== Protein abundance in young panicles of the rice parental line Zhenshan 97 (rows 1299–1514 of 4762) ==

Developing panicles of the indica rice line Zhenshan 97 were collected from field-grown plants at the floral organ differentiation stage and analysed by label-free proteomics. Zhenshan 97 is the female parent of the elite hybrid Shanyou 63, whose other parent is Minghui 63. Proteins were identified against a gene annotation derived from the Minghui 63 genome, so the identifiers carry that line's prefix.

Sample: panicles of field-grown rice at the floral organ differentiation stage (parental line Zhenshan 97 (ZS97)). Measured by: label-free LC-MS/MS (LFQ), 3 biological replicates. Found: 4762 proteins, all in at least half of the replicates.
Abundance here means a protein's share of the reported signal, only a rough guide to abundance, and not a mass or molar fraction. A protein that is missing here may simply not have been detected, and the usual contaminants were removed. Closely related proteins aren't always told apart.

rank	gene or accession	name	amount (%)
1299	OsMH_02T0320200.2	acetyl-coenzyme A synthetase, chloroplastic/glyoxysomal	0.015
1300	OsMH_11T0002800.1	protein transport protein Sec61 subunit beta	0.015
1301	OsMH_02T0511800.1	protein LSM12 homolog	0.015
1302	OsMH_02T0456200.1	mitochondrial import inner membrane translocase subunit Tim13	0.015
1303	OsMH_03T0185700.2	phytochrome B isoform X2	0.015
1304	OsMH_01T0163700.2	glucosidase 2 subunit beta	0.015
1305	OsMH_12T0046100.1	ACT domain-containing protein ACR12	0.015
1306	OsMH_04T0330500.1	zinc-finger homeodomain protein 8	0.015
1307	OsMH_12T0113800.1	DNA polymerase alpha subunit B	0.015
1308	OsMH_12T0169600.1	phosphatidylinositol 3,4,5-trisphosphate 3-phosphatase and protein-tyrosine-phosphatase PTEN2A[Oryza sativa Japonica Group]	0.015
1309	OsMH_02T0528100.1	putative 4-hydroxy-4-methyl-2-oxoglutarate aldolase 2 isoform X2	0.015
1310	OsMH_07T0462900.1	probable acyl-CoA dehydrogenase IBR3	0.014
1311	OsMH_02T0110500.1	serine/threonine-protein phosphatase PP2A-3 catalytic subunit	0.014
1312	OsMH_04T0526100.1	molybdopterin biosynthesis protein CNX1	0.014
1313	OsMH_08T0292600.3	proton pump-interactor 1	0.014
1314	OsMH_02T0524200.1	protein EXORDIUM	0.014
1315	OsMH_08T0377800.1	zinc-finger homeodomain protein 2	0.014
1316	OsMH_11T0458500.2	GDSL esterase/lipase CPRD49	0.014
1317	OsMH_09T0256100.1	shikimate O-hydroxycinnamoyltransferase	0.014
1318	OsMH_04T0380100.1	transcription factor RF2a-like	0.014
1319	OsMH_05T0438500.1	phenylalanine--tRNA ligase beta subunit, cytoplasmic	0.014
1320	OsMH_03T0456500.1	protein CDC73 homolog	0.014
1321	OsMH_05T0206600.1	double-stranded RNA-binding protein 3 isoform X2	0.014
1322	OsMH_07T0030500.1	leucine-rich repeat receptor-like serine/threonine-protein kinase BAM1	0.014
1323	OsMH_03T0288300.1	protein SPIRAL1-like 1	0.014
1324	OsMH_04T0022100.7	serine/arginine-rich splicing factor RS31 isoform X1	0.014
1325	OsMH_02T0439700.1	UDP-glucose:glycoprotein glucosyltransferase	0.014
1326	OsMH_04T0484500.1	probable gamma-aminobutyrate transaminase 2, mitochondrial isoform X1	0.014
1327	OsMH_05T0436200.1	60S ribosomal protein L37a isoform X2	0.014
1328	OsMH_01T0312600.1	probable protein Pop3	0.014
1329	OsMH_06T0021600.3	probable transcriptional regulator SLK3 isoform X1	0.014
1330	OsMH_04T0479300.1	LOW QUALITY PROTEIN: 26S proteasome non-ATPase regulatory subunit 1 homolog A	0.014
1331	OsMH_01T0382000.1	SNF1-related protein kinase regulatory subunit gamma-1-like	0.014
1332	OsMH_02T0473100.1	growth-regulating factor 4	0.014
1333	OsMH_01T0518600.1	hexokinase-6	0.014
1334	OsMH_05T0258400.1	developmentally-regulated G-protein 2	0.014
1335	OsMH_02T0400600.1	CLIP-associated protein	0.014
1336	OsMH_10T0264500.1	cell division control protein 48 homolog E	0.014
1337	OsMH_02T0075800.1	nucleoid-associated protein At2g24020, chloroplastic	0.014
1338	OsMH_04T0468500.1	binding partner of ACD11 1 isoform X3	0.014
1339	OsMH_02T0392400.1	outer envelope pore protein 37, chloroplastic	0.014
1340	OsMH_10T0319100.1	LOW QUALITY PROTEIN: DEAD-box ATP-dependent RNA helicase 12-like	0.014
1341	OsMH_12T0032800.1	regulatory protein NPR6	0.014
1342	OsMH_02T0077100.2	ubiquitin fusion degradation protein 1 homolog	0.014
1343	OsMH_09T0302900.1	tRNA (cytosine(34)-C(5))-methyltransferase	0.014
1344	OsMH_02T0312700.2	protein MEI2-like 4 isoform X1	0.014
1345	OsMH_05T0167900.1	bifunctional epoxide hydrolase 2	0.014
1346	OsMH_12T0344100.2	tetratricopeptide repeat protein 1 isoform X1	0.014
1347	OsMH_03T0063200.1	polyadenylate-binding protein RBP47B	0.014
1348	OsMH_04T0493800.1	aminomethyltransferase, mitochondrial	0.014
1349	OsMH_03T0510100.4	tubulin alpha-1 chain	0.014
1350	OsMH_06T0415400.2	phosphoenolpyruvate phosphatase	0.014
1351	OsMH_07T0099200.1	40S ribosomal protein S2-3	0.014
1352	OsMH_02T0503100.2	mediator of RNA polymerase II transcription subunit 23 isoform X2	0.014
1353	OsMH_01T0026400.1	transmembrane protein 214-B	0.014
1354	OsMH_03T0440800.1	dnaJ protein homolog	0.014
1355	OsMH_08T0029900.1	tryptophan synthase beta chain 1	0.014
1356	OsMH_06T0084400.1	25.3 kDa vesicle transport protein	0.014
1357	OsMH_03T0627100.1	magnesium-chelatase subunit ChlI, chloroplastic	0.014
1358	OsMH_07T0403600.1	histone deacetylase 5	0.014
1359	OsMH_03T0052500.1	1,2-dihydroxy-3-keto-5-methylthiopentene dioxygenase 2	0.014
1360	OsMH_07T0307700.1	probable (S)-ureidoglycine aminohydrolase	0.013
1361	OsMH_01T0327100.2	pre-mRNA-processing protein 40A isoform X2	0.013
1362	OsMH_02T0500000.1	aldehyde dehydrogenase family 2 member B7, mitochondrial	0.013
1363	OsMH_11T0354500.1	DEAD-box ATP-dependent RNA helicase 52C	0.013
1364	OsMH_06T0202500.1	thioredoxin-like protein Clot	0.013
1365	OsMH_08T0200700.1	eukaryotic translation initiation factor 3 subunit I	0.013
1366	OsMH_10T0343200.2	deSI-like protein sdu1 isoform X2	0.013
1367	OsMH_03T0138400.1	probable disease resistance protein At1g61300	0.013
1368	OsMH_08T0332900.1	NADH-ubiquinone oxidoreductase 20.9 kDa subunit	0.013
1369	OsMH_03T0163400.1	nitric oxide synthase-interacting protein	0.013
1370	OsMH_12T0001700.1	protein TONNEAU 1a	0.013
1371	OsMH_04T0507300.2	DNA-directed RNA polymerases IV and V subunit 2	0.013
1372	OsMH_07T0380200.2	importin-5	0.013
1373	OsMH_03T0598700.2	acylpyruvase FAHD1, mitochondrial	0.013
1374	OsMH_03T0168400.2	arogenate dehydratase/prephenate dehydratase 2, chloroplastic	0.013
1375	OsMH_03T0009900.5	valine--tRNA ligase, mitochondrial 1	0.013
1376	OsMH_03T0183100.1	argininosuccinate lyase, chloroplastic	0.013
1377	OsMH_10T0375800.1	mitochondrial carnitine/acylcarnitine carrier-like protein	0.013
1378	OsMH_03T0594700.1	nucleobase-ascorbate transporter 6	0.013
1379	OsMH_03T0490200.2	pinin	0.013
1380	OsMH_09T0384000.1	cleavage and polyadenylation specificity factor subunit 2	0.013
1381	OsMH_03T0040700.1	cyclin-dependent kinases regulatory subunit 1	0.013
1382	OsMH_02T0068400.1	choline-phosphate cytidylyltransferase 1	0.013
1383	OsMH_03T0419000.1	SEC1 family transport protein SLY1	0.013
1384	OsMH_03T0185100.1	ATP-dependent Clp protease proteolytic subunit 5, chloroplastic	0.013
1385	OsMH_03T0015500.1	subtilisin-like protease SBT1.2	0.013
1386	OsMH_11T0096100.3	pyruvate kinase 1, cytosolic-like	0.013
1387	OsMH_04T0031900.1	sterol 3-beta-glucosyltransferase UGT80A2 isoform X1	0.013
1388	OsMH_11T0120700.1	la-related protein 6B	0.013
1389	OsMH_10T0227100.4	proteasome assembly chaperone 3 isoform X1	0.013
1390	OsMH_08T0449000.1	superoxide dismutase	0.013
1391	OsMH_02T0035900.2	aspartate--tRNA ligase 2, cytoplasmic	0.013
1392	OsMH_04T0489000.1	OTU domain-containing protein 6B	0.013
1393	OsMH_01T0562500.1	metacaspase-5	0.013
1394	OsMH_08T0143300.1	ATP synthase subunit epsilon, mitochondrial	0.013
1395	OsMH_08T0266500.2	coatomer subunit delta-4	0.013
1396	OsMH_01T0558500.1	pentatricopeptide repeat-containing protein At1g61870, mitochondrial	0.013
1397	OsMH_01T0697200.1	ribosomal RNA-processing protein 12	0.013
1398	OsMH_03T0014900.1	cyclin-dependent kinase A-1	0.013
1399	OsMH_01T0586200.1	40S ribosomal protein S26	0.013
1400	OsMH_07T0318200.1	protein FLX-like 1	0.013
1401	OsMH_10T0324400.5	probable methyltransferase PMT18	0.013
1402	OsMH_02T0492400.3	transmembrane 9 superfamily member 12	0.013
1403	OsMH_08T0051500.2	NAC domain-containing protein 14 isoform X2	0.013
1404	OsMH_06T0023600.2	ABC transporter B family member 25, mitochondrial	0.013
1405	OsMH_01T0527800.1	28 kDa heat- and acid-stable phosphoprotein	0.013
1406	OsMH_01T0679300.1	glutathione S-transferase 3	0.013
1407	OsMH_08T0077200.4	polyadenylation and cleavage factor homolog 4 isoform X2	0.013
1408	OsMH_01T0406500.3	protein YIPF1 homolog	0.013
1409	OsMH_08T0393400.1	tricin synthase 1	0.013
1410	OsMH_05T0441700.1	dnaJ homolog subfamily B member 4	0.013
1411	OsMH_01T0081600.1	clavaminate synthase-like protein At3g21360	0.013
1412	OsMH_06T0348000.1	L-ascorbate oxidase	0.013
1413	OsMH_03T0472800.1	protein LST8 homolog	0.013
1414	OsMH_06T0079000.1	anthocyanidin 3-O-glucosyltransferase	0.013
1415	OsMH_09T0338800.1	transcription factor RF2a	0.013
1416	OsMH_02T0183500.1	eukaryotic translation initiation factor 1A	0.013
1417	OsMH_02T0460600.4	serine carboxypeptidase-like 17	0.013
1418	OsMH_02T0395100.1	pentatricopeptide repeat-containing protein At1g79540	0.013
1419	OsMH_03T0574800.1	thioredoxin H2-2	0.013
1420	OsMH_10T0247900.2	perakine reductase	0.013
1421	OsMH_04T0493600.1	peroxisomal (S)-2-hydroxy-acid oxidase GLO3 isoform X1	0.013
1422	OsMH_11T0316000.1	protein AUXIN RESPONSE 4	0.013
1423	OsMH_02T0169800.2	neurofilament medium polypeptide	0.013
1424	OsMH_09T0064600.1	U4/U6 small nuclear ribonucleoprotein Prp3 isoform X1	0.013
1425	OsMH_10T0241700.2	carbon catabolite repressor protein 4 homolog 1	0.013
1426	OsMH_08T0286300.1	protein Dr1 homolog isoform X2	0.013
1427	OsMH_04T0529000.1	cell division protein FtsZ homolog 1, chloroplastic	0.013
1428	OsMH_04T0325300.2	COP9 signalosome complex subunit 8	0.013
1429	OsMH_09T0292700.1	probable carboxylesterase 7	0.013
1430	OsMH_04T0220900.1	NADH dehydrogenase [ubiquinone] 1 alpha subcomplex subunit 2	0.012
1431	OsMH_08T0048800.1	sm-like protein LSM2	0.012
1432	OsMH_12T0115000.1	stromal 70 kDa heat shock-related protein, chloroplastic	0.012
1433	OsMH_03T0560200.1	endoplasmic reticulum-Golgi intermediate compartment protein 3	0.012
1434	OsMH_05T0008000.3	pumilio homolog 1	0.012
1435	OsMH_08T0400300.1	probable inactive leucine-rich repeat receptor-like protein kinase At1g66830	0.012
1436	OsMH_08T0331500.2	probable ubiquitin receptor RAD23 isoform X2	0.012
1437	OsMH_03T0497500.1	protein CASP	0.012
1438	OsMH_03T0294300.1	probable uridine nucleosidase 2	0.012
1439	OsMH_10T0327900.1	protein CDI	0.012
1440	OsMH_03T0128900.1	ATP-dependent Clp protease ATP-binding subunit CLPT1, chloroplastic	0.012
1441	OsMH_01T0306400.2	mitogen-activated protein kinase kinase 1 isoform X3	0.012
1442	OsMH_01T0529100.2	altered inheritance of mitochondria protein 3 isoform X2	0.012
1443	OsMH_09T0078200.2	GBF-interacting protein 1-like isoform X1	0.012
1444	OsMH_08T0445900.1	monodehydroascorbate reductase	0.012
1445	OsMH_06T0131600.1	microtubule-associated protein 70-3	0.012
1446	OsMH_03T0145400.1	eukaryotic translation initiation factor NCBP	0.012
1447	OsMH_01T0489700.1	casein kinase I isoform delta-like	0.012
1448	OsMH_12T0039300.1	stem-specific protein TSJT1	0.012
1449	OsMH_01T0322600.1	cinnamoyl-CoA reductase 1	0.012
1450	OsMH_03T0013300.1	COP9 signalosome complex subunit 1	0.012
1451	OsMH_05T0012200.1	soluble inorganic pyrophosphatase 4	0.012
1452	OsMH_03T0024200.1	DNA polymerase delta small subunit	0.012
1453	OsMH_06T0036000.1	protein arginine N-methyltransferase PRMT10	0.012
1454	OsMH_09T0250900.1	ATP-dependent 6-phosphofructokinase 5, chloroplastic isoform X1	0.012
1455	OsMH_06T0324600.1	polyadenylate-binding protein-interacting protein 8-like	0.012
1456	OsMH_07T0302100.1	calmodulin-binding transcription activator 6 isoform X2	0.012
1457	OsMH_04T0538700.1	dihydroorotate dehydrogenase (quinone), mitochondrial	0.012
1458	OsMH_01T0491200.4	probable mitochondrial-processing peptidase subunit beta	0.012
1459	OsMH_01T0325100.3	monothiol glutaredoxin-S4, mitochondrial	0.012
1460	OsMH_07T0396900.1	MFP1 attachment factor 1	0.012
1461	OsMH_06T0493700.1	clathrin light chain 2	0.012
1462	OsMH_08T0225900.1	protein EMSY-LIKE 3 isoform X1	0.012
1463	OsMH_10T0294800.3	probable methyltransferase PMT3	0.012
1464	OsMH_12T0065300.2	replication factor C subunit 2	0.012
1465	OsMH_09T0384500.1	short-chain dehydrogenase TIC 32, chloroplastic	0.012
1466	OsMH_03T0409800.1	50S ribosomal protein L25	0.012
1467	OsMH_03T0619500.1	cleavage and polyadenylation specificity factor subunit 3-I	0.012
1468	OsMH_07T0317400.1	probable protein phosphatase 2C 62	0.012
1469	OsMH_08T0127400.1	uncharacterized membrane protein At1g16860	0.012
1470	OsMH_12T0256800.1	GRF1-interacting factor 3	0.012
1471	OsMH_02T0324400.1	poly	0.012
1472	OsMH_04T0297100.1	2-oxoglutarate dehydrogenase, mitochondrial	0.012
1473	OsMH_04T0534600.1	protein DJ-1 homolog D isoform X2	0.012
1474	OsMH_07T0324000.4	calcium-dependent protein kinase isoform 2	0.012
1475	OsMH_08T0416400.1	signal recognition particle receptor subunit beta	0.012
1476	OsMH_09T0306100.1	death-inducer obliterator 1	0.012
1477	OsMH_02T0452300.1	growth-regulating factor 10 isoform X2	0.012
1478	OsMH_12T0008800.1	regulatory-associated protein of TOR 1 isoform X2	0.012
1479	OsMH_06T0114700.1	probable fructokinase-6, chloroplastic	0.012
1480	OsMH_04T0334300.2	regulator of nonsense transcripts UPF3 isoform X2	0.012
1481	OsMH_01T0592800.1	BAG family molecular chaperone regulator 4	0.012
1482	OsMH_01T0503900.1	40S ribosomal protein S24-1	0.012
1483	OsMH_09T0342200.2	hydroxymethylglutaryl-CoA synthase	0.012
1484	OsMH_04T0333300.1	zinc finger CCCH domain-containing protein 28 isoform X1	0.012
1485	OsMH_08T0186600.3	protein MEMO1	0.012
1486	OsMH_06T0436300.1	thioredoxin O, mitochondrial isoform X1	0.012
1487	OsMH_05T0428800.4	phosphomethylethanolamine N-methyltransferase	0.012
1488	OsMH_05T0132400.1	glucan 1,3-beta-glucosidase	0.012
1489	OsMH_01T0576100.1	protein RETICULATA-RELATED 3, chloroplastic	0.012
1490	OsMH_01T0413300.2	zinc finger CCCH domain-containing protein 8 isoform X2	0.012
1491	OsMH_08T0337000.2	polypyrimidine tract-binding protein homolog 1 isoform X1	0.012
1492	OsMH_08T0387000.2	cleavage and polyadenylation specificity factor subunit 6	0.012
1493	OsMH_04T0555700.1	dolichyl-diphosphooligosaccharide--protein glycosyltransferase subunit 1B	0.012
1494	OsMH_05T0292100.1	protein RETICULATA-RELATED 4, chloroplastic	0.012
1495	OsMH_02T0561800.1	uncharacterized GTP-binding protein YjiA	0.012
1496	OsMH_07T0423400.2	transcription elongation factor SPT4 homolog 2-like	0.012
1497	OsMH_04T0003200.1	fatty acid amide hydrolase isoform X1	0.012
1498	OsMH_02T0196000.1	ATP synthase mitochondrial F1 complex assembly factor 1	0.012
1499	OsMH_01T0265400.1	NPL4-like protein	0.012
1500	OsMH_03T0016000.1	callose synthase 9	0.012
1501	OsMH_07T0097000.2	5-nucleotidase SurE isoform X2	0.012
1502	OsMH_03T0201900.1	serine/arginine repetitive matrix protein 1 isoform X2	0.012
1503	OsMH_03T0137300.3	long chain base biosynthesis protein 1a	0.012
1504	OsMH_04T0355500.1	gibberellin-regulated protein 14	0.012
1505	OsMH_05T0413400.1	piriformospora indica-insensitive protein 2	0.012
1506	OsMH_02T0020000.5	serine/arginine-rich splicing factor RS41 isoform X2	0.012
1507	OsMH_08T0142200.1	aspartate carbamoyltransferase, chloroplastic	0.012
1508	OsMH_01T0473100.1	protein-lysine N-methyltransferase Mettl10	0.012
1509	OsMH_04T0364600.1	plant intracellular Ras-group-related LRR protein 3	0.012
1510	OsMH_03T0032100.1	mitochondrial outer membrane protein porin 6	0.012
1511	OsMH_04T0449800.1	LOW QUALITY PROTEIN: probable LRR receptor-like serine/threonine-protein kinase At4g36180[Oryza sativa Japonica Group]	0.012
1512	OsMH_08T0219700.2	signal recognition particle subunit SRP68 isoform X2	0.012
1513	OsMH_04T0008800.2	ranBP2-type zinc finger protein At1g67325	0.012
1514	OsMH_06T0151500.2	aldehyde dehydrogenase family 2 member B7, mitochondrial	0.012